Title: clec-222, C-type LECtin, Caenorhabditis elegans

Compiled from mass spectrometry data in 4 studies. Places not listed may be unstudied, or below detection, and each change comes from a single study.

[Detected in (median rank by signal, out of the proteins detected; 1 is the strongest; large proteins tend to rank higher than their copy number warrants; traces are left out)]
- adult worm; #970 of 1900 (1 study)

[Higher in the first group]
- single whole adult Caenorhabditis elegans worms; adult day 10 vs adult day 1: quantified only in Day 10 (n=10)
- single whole adult Caenorhabditis elegans worms; adult day 10 vs adult day 5: 1.8-fold (n=10)
- insoluble protein aggregates from Caenorhabditis elegans; day 6 vs day 0, wild type: quantified only in wt D6 (n=3)
- whole adult C. elegans worms; day 15 vs day 1 of adulthood, wild type: 2.2-fold (n=4)
- whole adult Caenorhabditis elegans worms fed E. coli HT115; adult day 12 vs adult day 2, both control RNAi: 3.9-fold (n=5)